**PP_2628, Uncharacterized ABC transporter ATP-binding protein HI_1051, Pseudomonas putida [Q88JM1]**

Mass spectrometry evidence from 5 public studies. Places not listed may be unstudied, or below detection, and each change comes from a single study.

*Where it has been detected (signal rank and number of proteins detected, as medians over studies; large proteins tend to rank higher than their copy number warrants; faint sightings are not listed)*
- cultured cells: rank 1600 of 2600 (3 studies, 1500 to 2300)

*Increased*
- isoprenol vs no isoprenol, in Pseudomonas putida KT2440 strain HGL0500 cultured in M9 glucose medium: 2-fold (n=3)
- isoprenol vs no isoprenol, in Pseudomonas putida KT2440 strain HGL0640 cultured in M9 glucose medium: 4.6-fold (n=3)
- CRISPRi PP_0813+PP_0814+PP_0815 vs control strain, in Pseudomonas putida KT2440 CRISPRi strains engineered for isoprenol production: 3-fold (n=3)
- 0.2 mM NaF vs no NaF in crcB deletion, in Pseudomonas putida KT2440 cells in early exponential growth: 2.1-fold (n=3)
- acetate vs glucose as sole carbon source, in rhamnolipid-producing Pseudomonas putida JAG1 (KT2440 derivative) cells grown in M9 mineral medium: 1.5-fold (n=5)